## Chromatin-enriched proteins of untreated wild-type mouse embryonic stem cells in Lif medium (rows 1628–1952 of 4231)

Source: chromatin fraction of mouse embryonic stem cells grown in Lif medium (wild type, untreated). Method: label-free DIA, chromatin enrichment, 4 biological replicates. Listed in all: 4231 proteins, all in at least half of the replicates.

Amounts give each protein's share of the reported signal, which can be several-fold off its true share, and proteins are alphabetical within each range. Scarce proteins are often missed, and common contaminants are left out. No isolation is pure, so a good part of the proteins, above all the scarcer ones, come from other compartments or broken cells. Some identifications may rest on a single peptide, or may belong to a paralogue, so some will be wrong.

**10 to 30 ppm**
gene	protein name	known location
Abcd3	ATP-binding cassette sub-family D member 3	peroxisome
Acly	ATP-citrate synthase	cytoplasm and cytosol
Acsl1	Long-chain-fatty-acid--CoA ligase 1	mitochondrion and peroxisome
Aff1	AF4/FMR2 family member 1	nucleus
Ahcy	Adenosylhomocysteinase	cytoplasm and melanosome
Akap9	A-kinase anchor protein 9	Golgi and cytoplasm
Anapc10	Anaphase-promoting complex subunit 10	
Ankhd1	Ankyrin repeat and KH domain containing 1	
Anp32e	Acidic leucine-rich nuclear phosphoprotein 32 family member E	cytoplasm and nucleus
Ap1g1	AP-1 complex subunit gamma-1	Golgi and cytoplasmic vesicle
Ap2m1	AP-2 complex subunit mu	cell membrane and membrane
Aplf	Aprataxin and PNK-like factor	nucleus and chromosome
Arid4a	AT-rich interactive domain-containing protein 4A	nucleus
Armc10	Armadillo repeat-containing protein 10	endoplasmic reticulum and mitochondrion
Arrb2	Beta-arrestin-2	cytoplasm and nucleus
Aurkc	Aurora kinase C	nucleus and chromosome
Banf1	Barrier-to-autointegration factor	nucleus and chromosome
BC035947	BC035947 protein	
Bcas2	Pre-mRNA-splicing factor SPF27	nucleus and nucleolus
Bzw2	eIF5-mimic protein 1	cytoplasm
Caprin1	Caprin-1	cytoplasm and cytoplasmic ribonucleoprotein granule
Carm1	Histone-arginine methyltransferase CARM1	nucleus and cytoplasm
Carnmt1	Carnosine N-methyltransferase	cytoplasm and cytosol
Ccdc12	Coiled-coil domain-containing protein 12	
Cd2bp2	CD2 antigen cytoplasmic tail-binding protein 2	cytoplasm and nucleus
Cdh1	Cadherin-1	cell junction and adherens junction
Cebpb	CCAAT/enhancer-binding protein beta	nucleus and cytoplasm
Cenpa	Histone H3-like centromeric protein A	nucleus and chromosome
Cenpq	Centromere protein Q	nucleus and chromosome
Cep170	Centrosomal protein 170	
Cep43	Centrosomal protein 43	cytoplasm and cytoskeleton
Cep55	Centrosomal protein of 55 kDa	cytoplasm and cytoskeleton
Cep57	Centrosomal protein of 57 kDa	nucleus and cytoplasm
Cep63	Centrosomal protein of 63 kDa	cytoplasm and cytoskeleton
Chmp3	Charged multivesicular body protein 3	cytoplasm and cytosol
Clasp1	CLIP-associating protein 1	cytoplasm and cytoskeleton
Clptm1	Putative lipid scramblase CLPTM1	membrane
Cmtr1	Cap-specific mRNA (nucleoside-2'-O-)-methyltransferase 1	nucleus
Cnot1	CCR4-NOT transcription complex subunit 1	cytoplasm and p-body
Colgalt1	Procollagen galactosyltransferase 1	endoplasmic reticulum
Copb1	Coatomer subunit beta	cytoplasm and Golgi
Creb1	Cyclic AMP-responsive element-binding protein 1	nucleus
Csnk1e	Casein kinase I isoform epsilon	cytoplasm and nucleus
Cstf2	Cleavage stimulation factor subunit 2	nucleus
Ctnnb1	Catenin beta-1	cytoplasm and nucleus
Ctps1	CTP synthase 1	cytoplasm and cytosol
Cttn	Src substrate cortactin	cytoplasm and cytoskeleton
Cul2	Cullin-2	nucleus
Dap3	Small ribosomal subunit protein mS29	mitochondrion
Dapk1	Death-associated protein kinase 1	
Dbf4	Protein DBF4 homolog A	nucleus
Dcaf1	DDB1- and CUL4-associated factor 1	cytoplasm and nucleus
Ddx19a	ATP-dependent RNA helicase DDX19A	cytoplasm and nucleus
Dhcr24	Delta(24)-sterol reductase	endoplasmic reticulum and Golgi
Dlg1	Disks large homolog 1	cell membrane and basolateral cell membrane
Dnajb1	DnaJ homolog subfamily B member 1	cytoplasm and nucleus
Dnajc13	DnaJ heat shock protein family (Hsp40) member C13	
Dnd1	Dead end protein homolog 1	nucleus and cytoplasm
Dpy30	Protein dpy-30 homolog	nucleus and Golgi
Eif2b3	Translation initiation factor eIF2B subunit gamma	
Eif3f	Eukaryotic translation initiation factor 3 subunit F	cytoplasm
Eif3k	Eukaryotic translation initiation factor 3 subunit K	nucleus and cytoplasm
Eif3l	Eukaryotic translation initiation factor 3 subunit L	cytoplasm
Eif3m	Eukaryotic translation initiation factor 3 subunit M	cytoplasm
Eif4g2	Eukaryotic translation initiation factor 4 gamma 2	
Eif5	Eukaryotic translation initiation factor 5	cytoplasm
Elf2	ETS-related transcription factor Elf-2	nucleus
Ercc6l	DNA excision repair protein ERCC-6-like	chromosome and centromere
Espl1	Separin	cytoplasm and nucleus
Esrp1	Epithelial splicing regulatory protein 1	nucleus
Ess2	Splicing factor ESS-2 homolog	nucleus
Etfa	Electron transfer flavoprotein subunit alpha, mitochondrial	mitochondrion
Fam83h	Protein FAM83H	cytoplasm and cytoskeleton
Fanci	Fanconi anemia group I protein homolog	nucleus and cytoplasm
Fbxl19	F-box/LRR-repeat protein 19	
Fbxo15	F-box only protein 15	
Fbxo28	F-box only protein 28	chromosome and centromere
Fignl1	Fidgetin-like protein 1	nucleus and cytoplasm
Fra10ac1	Protein FRA10AC1 homolog	nucleus
Fubp1	Far upstream element-binding protein 1	nucleus
G3bp2	Ras GTPase-activating protein-binding protein 2	cytoplasm and stress granule
Gabpa	GA-binding protein alpha chain	nucleus
Gapvd1	GTPase-activating protein and VPS9 domain-containing protein 1	membrane and endosome
Gas2l3	GAS2-like protein 3	cytoplasm and cytoskeleton
Gdi1	Rab GDP dissociation inhibitor alpha	cytoplasm and Golgi
Gdi2	Rab GDP dissociation inhibitor beta	cytoplasm and membrane
Gemin4	Gem (Nuclear organelle) associated protein 4	
Glrx3	Glutaredoxin-3	cytoplasm and cytosol
Got2	Aspartate aminotransferase, mitochondrial	mitochondrion and cell membrane
Gpatch8	G patch domain-containing protein 8	
Gprasp1	G-protein coupled receptor-associated sorting protein 1	cytoplasm
Gps1	COP9 signalosome complex subunit 1	cytoplasm and nucleus
Gpt2	Alanine aminotransferase 2	
Grb7	Growth factor receptor-bound protein 7	cytoplasm and cell projection
Grik1	Glutamate receptor	
Grpel1	GrpE protein homolog 1, mitochondrial	mitochondrion
Grtp1	Growth hormone-regulated TBC protein 1	
Gtf2b	Transcription initiation factor IIB	nucleus and chromosome
Gtf2e2	General transcription factor IIE subunit 2	nucleus
Gtf2f2	General transcription factor IIF subunit 2	nucleus
H1-0	Histone H1.0	nucleus and chromosome
H1-6	Histone H1t	nucleus and chromosome
Hars1	Histidine--tRNA ligase, cytoplasmic	cytoplasm
Hdac6	Protein deacetylase HDAC6	cytoplasm and cytoskeleton
Heatr5a	HEAT repeat-containing protein 5A	
Hmmr	Hyaluronan mediated motility receptor	cell surface and cytoplasm
Hsd17b4	Peroxisomal multifunctional enzyme type 2	peroxisome
Hsf2bp	Heat shock factor 2-binding protein	cytoplasm and chromosome
Huwe1	E3 ubiquitin-protein ligase HUWE1	cytoplasm and nucleus
Ift74	Intraflagellar transport protein 74 homolog	cell projection and cilium
Impact	Protein IMPACT	cytoplasm
Ints12	Integrator complex subunit 12	nucleus
Irf2bp1	Interferon regulatory factor 2-binding protein 1	nucleus
Isy1	Pre-mRNA-splicing factor ISY1 homolog	nucleus
Itpr3	Inositol 1,4,5-trisphosphate-gated calcium channel ITPR3	endoplasmic reticulum and cytoplasmic vesicle
Jakmip2	Janus kinase and microtubule interacting protein 2	
Kars1	Lysine--tRNA ligase	cytoplasm and cytosol
Kat2b	Histone acetyltransferase KAT2B	nucleus and cytoplasm
Kat8	Histone acetyltransferase KAT8	nucleus and chromosome
Kcnab2	Voltage-gated potassium channel subunit beta-2	cytoplasm and membrane
Kdm1b	Lysine-specific histone demethylase 1B	nucleus and chromosome
Kdm6b	Lysine-specific demethylase 6B	nucleus
Kif14	Kinesin-like protein KIF14	nucleus and cytoplasm
Kif18a	Kinesin-like protein KIF18A	cell projection and ruffle
Kif19	Kinesin-like protein KIF19	cytoplasm and cytoskeleton
Kntc1	Kinetochore-associated protein 1	cytoplasm and nucleus
Lap3	Cytosol aminopeptidase	cytoplasm
Lcor	Ligand dependent nuclear receptor corepressor	
Lemd3	Inner nuclear membrane protein Man1	nucleus
Lman2	Vesicular integral-membrane protein VIP36	Golgi
Lsm14b	Protein LSM14 homolog B	cytoplasm and cytoplasmic ribonucleoprotein granule
Luc7l3	Luc7-like protein 3	nucleus
Luzp1	Leucine zipper protein 1	cytoplasm and cytoskeleton
Lxn	Latexin	cytoplasm
Maged1	Melanoma-associated antigen D1	nucleus and cytoplasm
Map1b	Microtubule-associated protein 1B	cytoplasm and cytoskeleton
Map2k1	Dual specificity mitogen-activated protein kinase kinase 1	cytoplasm and cytoskeleton
Map4k4	Mitogen-activated protein kinase kinase kinase kinase 4	cytoplasm
Mapk4	Mitogen-activated protein kinase 4	cytoplasm and nucleus
Mau2	MAU2 chromatid cohesion factor homolog	nucleus and nucleoplasm
Mbd1	Methyl-CpG-binding domain protein 1	nucleus and chromosome
Mbd2	Methyl-CpG-binding domain protein 2	nucleus and chromosome
Mbip	MAP3K12-binding inhibitory protein 1	nucleus and cytoplasm
Mcrs1	Microspherule protein 1	nucleus and nucleolus
Med16	Mediator of RNA polymerase II transcription subunit 16	nucleus
Med23	Mediator of RNA polymerase II transcription subunit 23	nucleus
Mif	Macrophage migration inhibitory factor	secreted and cytoplasm
Mllt1	Btk-PH-domain binding protein	
Morc2a	ATPase MORC2A	nucleus and cytoplasm
Mre11	Double-strand break repair protein MRE11	nucleus and chromosome
Mrpl21	Large ribosomal subunit protein bL21m	mitochondrion
Mrpl58	Large ribosomal subunit protein mL62	mitochondrion
Mrps5	Small ribosomal subunit protein uS5m	mitochondrion
Msto1	Protein misato homolog 1	mitochondrion and cytoplasm
Mtap	S-methyl-5'-thioadenosine phosphorylase	cytoplasm and nucleus
Myo9b	Unconventional myosin-IXb	cytoplasm and cell cortex
Nampt	Nicotinamide phosphoribosyltransferase	nucleus and cytoplasm
Ncapd2	Condensin complex subunit 1	nucleus and cytoplasm
Ncapd3	Condensin-2 complex subunit D3	nucleus
Ncaph	Condensin complex subunit 2	nucleus and cytoplasm
Nfyc	Nuclear transcription factor Y subunit gamma	nucleus
Nisch	Nischarin	cell membrane and cytoplasm
Nop10	H/ACA ribonucleoprotein complex subunit 3	nucleus and nucleolus
Nosip	Nitric oxide synthase-interacting protein	cytoplasm and nucleus
Nr2c2	Nuclear receptor subfamily 2 group C member 2	nucleus
Nr2f6	Nuclear receptor subfamily 2 group F member 6	nucleus
Nrde2	Nuclear exosome regulator NRDE2	nucleus and nucleolus
Nsun4	5-cytosine rRNA methyltransferase NSUN4	mitochondrion
Nt5dc2	5'-nucleotidase domain containing 2	
Nudcd2	NudC domain-containing protein 2	chromosome and centromere
Nup42	Nucleoporin NUP42	nucleus and nuclear pore complex
Nxt2/Nxt1	NTF2-related export protein 2	nucleus and cytoplasm
Ogdh	2-oxoglutarate dehydrogenase complex component E1	mitochondrion and nucleus
Otub1	Ubiquitin thioesterase OTUB1	cytoplasm
Oxa1l	Mitochondrial inner membrane protein OXA1L	mitochondrion
P4hb	Protein disulfide-isomerase	endoplasmic reticulum and melanosome
Pdcd2	Programmed cell death protein 2	nucleus
Pgls	6-phosphogluconolactonase	cytoplasm
Phf12	PHD finger protein 12	nucleus
Pkp4	Plakophilin-4	cell junction and desmosome
Plcb4	1-phosphatidylinositol 4,5-bisphosphate phosphodiesterase	
Plin3	Perilipin-3	lipid droplet and endosome membrane
Pmpcb	Mitochondrial-processing peptidase subunit beta	mitochondrion
Pnp	Purine nucleoside phosphorylase	cytoplasm
Pola1	DNA polymerase alpha catalytic subunit	nucleus and cytoplasm
Polb	DNA polymerase beta	nucleus and cytoplasm
Pole3	DNA polymerase epsilon subunit 3	nucleus
Polr3c	DNA-directed RNA polymerase III subunit RPC3	nucleus
Polr3f	DNA-directed RNA polymerase III subunit RPC6	nucleus
Por	NADPH--cytochrome P450 reductase	endoplasmic reticulum
Ppa1	Inorganic pyrophosphatase	cytoplasm
Ppat	Amidophosphoribosyltransferase	
Ppih	Peptidyl-prolyl cis-trans isomerase H	nucleus and cytoplasm
Ppil3	Peptidyl-prolyl cis-trans isomerase-like 3	
Ppm1g	Protein phosphatase 1G	nucleus and membrane
Ppp1r10	Serine/threonine-protein phosphatase 1 regulatory subunit 10	nucleus and chromosome
Ppp2r1b	Serine/threonine-protein phosphatase 2A 65 kDa regulatory subunit A beta isoform	
Prim1	DNA primase small subunit	
Prim2	DNA primase large subunit	
Prkacb	cAMP-dependent protein kinase catalytic subunit beta	cytoplasm and cell membrane
Prkra	Interferon-inducible double-stranded RNA-dependent protein kinase activator A	cytoplasm and perinuclear region
Prr12	Proline-rich protein 12	nucleus and postsynaptic density
Prrc2a	Protein PRRC2A	cytoplasm and nucleus
Prrc2c	Protein PRRC2C	cytoplasm and stress granule
Psma1	Proteasome subunit alpha type-1	cytoplasm and nucleus
Psma4	Proteasome subunit alpha type-4	cytoplasm and nucleus
Psmb2	Proteasome subunit beta type-2	cytoplasm and nucleus
Psmb6	Proteasome subunit beta type-6	cytoplasm and nucleus
Psmb7	Proteasome subunit beta type-7	cytoplasm and nucleus
Psmd11	26S proteasome non-ATPase regulatory subunit 11	
Psmd12	26S proteasome non-ATPase regulatory subunit 12	
Psme3	Proteasome activator complex subunit 3	nucleus and cytoplasm
Ptbp3	Polypyrimidine tract-binding protein 3	
Ptpn23	Tyrosine-protein phosphatase non-receptor type 23	nucleus and cytoplasm
Q3U6N9	UPF0488 protein C8orf33 homolog	
Q5XFZ0	UPF0711 protein C18orf21 homolog	
Qrich1	Transcriptional regulator QRICH1	nucleus and cytoplasm
Rab11b/Rab11a	Ras-related protein Rab-11B	recycling endosome membrane and cytoplasmic vesicle
Rab15	Ras-related protein Rab-15	cell membrane
Rars2	Probable arginine--tRNA ligase, mitochondrial	mitochondrion
Rax	Retina and anterior neural fold homeobox	
Rbfox3/Rbfox2/Rbfox1	RNA binding protein fox-1 homolog 3	nucleus and cytoplasm
Rbm26	RNA-binding protein 26	
Rfx2	DNA-binding protein RFX2	nucleus and cytoplasm
Rigi	Antiviral innate immune response receptor RIG-I	cytoplasm and cell projection
Riok1	Serine/threonine-protein kinase RIO1	cytoplasm and cytosol
Rnf138	E3 ubiquitin-protein ligase RNF138	chromosome
Rnh1	Ribonuclease inhibitor	cytoplasm and nucleus
Rpa2	Replication protein A 32 kDa subunit	nucleus and pml body
Rplp2	Large ribosomal subunit protein P2	
Rprd1a	Regulation of nuclear pre-mRNA domain-containing protein 1A	nucleus
Rxrb	Retinoic acid receptor RXR-beta	nucleus and cytoplasm
Sacm1l	Phosphatidylinositol-3-phosphatase SAC1	endoplasmic reticulum and Golgi
Sbno1	Protein strawberry notch homolog 1	nucleus
Sec61b	Protein transport protein Sec61 subunit beta	endoplasmic reticulum
Serbp1	SERPINE1 mRNA-binding protein 1	cytoplasm and nucleus
Sf1	Splicing factor 1	nucleus
Sfmbt2	Scm-like with four MBT domains protein 2	nucleus
Shcbp1	SHC SH2 domain-binding protein 1	midbody and cytoplasm
Shmt1	Serine hydroxymethyltransferase, cytosolic	cytoplasm
Shprh	E3 ubiquitin-protein ligase SHPRH	
Sipa1l1	Signal-induced proliferation-associated 1-like protein 1	cytoplasm and cytoskeleton
Skt	Sickle tail protein	cytoplasm and cytoskeleton
Slc3a2	Amino acid transporter heavy chain SLC3A2	apical cell membrane and cell membrane
Slc7a5	Large neutral amino acids transporter small subunit 1	apical cell membrane and cell membrane
Smarcal1	SWI/SNF-related matrix-associated actin-dependent regulator of chromatin subfamily A-like protein 1	nucleus
Snrpg	Small nuclear ribonucleoprotein G	cytoplasm and cytosol
Snx2	Sorting nexin-2	early endosome membrane and cell projection
Srm	Spermidine synthase	
Srp9	Signal recognition particle 9 kDa protein	cytoplasm
Ssr1	Translocon-associated protein subunit alpha	endoplasmic reticulum
Ssr4	Translocon-associated protein subunit delta	endoplasmic reticulum
St13	Hsc70-interacting protein	cytoplasm
Stat1	Signal transducer and activator of transcription 1	cytoplasm and nucleus
Steep1	STING ER exit protein	
Stk35	Serine/threonine-protein kinase 35	nucleus and nucleolus
Stxbp1	Syntaxin-binding protein 1	cytoplasm and cytosol
Styxl2	Serine/threonine/tyrosine-interacting-like protein 2	cytoplasm and myofibril
Sugp1	SURP and G-patch domain-containing protein 1	nucleus
Surf2	Surfeit locus protein 2	
Taar9	Trace amine-associated receptor 9	cell membrane
Taf3	Transcription initiation factor TFIID subunit 3	nucleus
Taf6	Transcription initiation factor TFIID subunit 6	nucleus
Taf8	Transcription initiation factor TFIID subunit 8	nucleus and cytoplasm
Taldo1	Transaldolase	nucleus and cytoplasm
Tango6	Transport and Golgi organization protein 6 homolog	membrane
Tarbp2	RISC-loading complex subunit TARBP2	cytoplasm and perinuclear region
Tars2	Threonine--tRNA ligase, mitochondrial	mitochondrion
Tbc1d10b	TBC1 domain family member 10B	cytoplasm
Tbc1d31	TBC1 domain family member 31	cytoplasm and cytoskeleton
Tbrg4	FAST kinase domain-containing protein 4	mitochondrion
Tcf7	Transcription factor 7	nucleus
Tfap2c	Transcription factor AP-2 gamma	nucleus
Tfb1m	Dimethyladenosine transferase 1, mitochondrial	mitochondrion
Tfdp1	Transcription factor Dp-1	nucleus and cytoplasm
Tfeb	Transcription factor EB	nucleus and cytoplasm
Tfpt	TCF3 fusion partner homolog	nucleus
Tgif1/Tgif2	Homeobox protein TGIF1	nucleus
Thoc7	THO complex subunit 7 homolog	cytoplasm and nucleus
Ticrr	Treslin	nucleus
Tipin	TIMELESS-interacting protein	cytoplasm and nucleus
Tma16	Translation machinery-associated protein 16	nucleus
Tmod3	Tropomodulin-3	cytoplasm and cytoskeleton
Tomm70	Mitochondrial import receptor subunit TOM70	mitochondrion
Tox4	TOX high mobility group box family member 4	nucleus and chromosome
Tp53bp1	TP53-binding protein 1	nucleus and chromosome
Trh	Pro-thyrotropin-releasing hormone	secreted
Trmt1l	tRNA (guanine(27)-N(2))-dimethyltransferase	nucleus and nucleolus
Ttc14	Tetratricopeptide repeat protein 14	
Tubg1	Tubulin gamma-1 chain	cytoplasm and cytoskeleton
Tubgcp2	Gamma-tubulin complex component 2	cytoplasm and cytoskeleton
Txndc5	Thioredoxin domain-containing protein 5	endoplasmic reticulum
Txnrd1	Thioredoxin reductase 1, cytoplasmic	cytoplasm
Ubl5	Ubiquitin-like protein 5	cytoplasm and nucleus
Ubr4	E3 ubiquitin-protein ligase UBR4	cytoplasm and cytoskeleton
Upf2	Regulator of nonsense transcripts 2	cytoplasm and perinuclear region
Upf3b	UPF3 regulator of nonsense transcripts homolog B (yeast)	
Upp1	Uridine phosphorylase 1	
Uso1	General vesicular transport factor p115	cytoplasm and cytosol
Usp10	Ubiquitin carboxyl-terminal hydrolase 10	cytoplasm and nucleus
Usp3	Ubiquitin carboxyl-terminal hydrolase 3	nucleus and cytoplasm
Vps11	Vacuolar protein sorting-associated protein 11 homolog	late endosome membrane and lysosome
Wdr90	WD repeat-containing protein 90	cytoplasm and cytoskeleton
Xpo4	Exportin-4	cytoplasm and nucleus
Yju2b	Probable splicing factor YJU2B	nucleus
Zbtb10	Zinc finger and BTB domain containing 10	
Zbtb34	Zinc finger and BTB domain containing 34	
Zbtb43	Zinc finger and BTB domain-containing protein 43	nucleus
Zbtb45	Zinc finger and BTB domain-containing protein 45	nucleus
Zc3h7b	Zinc finger CCCH type containing 7B	
Zfat	Zinc finger protein ZFAT	nucleus and cytoplasm
Zfp597	Zinc finger protein 597	
Zfp638	Zinc finger protein 638	
Zfp958	Zinc finger protein 958	
Zkscan3	Zinc finger protein with KRAB and SCAN domains 3	nucleus and cytoplasm
Zmym2	Zinc finger MYM-type protein 2	nucleus
Znf24	Zinc finger protein 24	nucleus
Znf263	Zinc finger protein 263	nucleus
Znf346	Zinc finger protein 346	nucleus and nucleolus
Znf516	Zinc finger protein 516	nucleus
Znf568	Zinc finger protein 568	nucleus
Znf609	Zinc finger protein 609	nucleus
Zranb2	Zinc finger Ran-binding domain-containing protein 2	nucleus
Zscan4e	Zinc finger and SCAN domain containing 4E	
Zwilch	Protein zwilch homolog	chromosome and centromere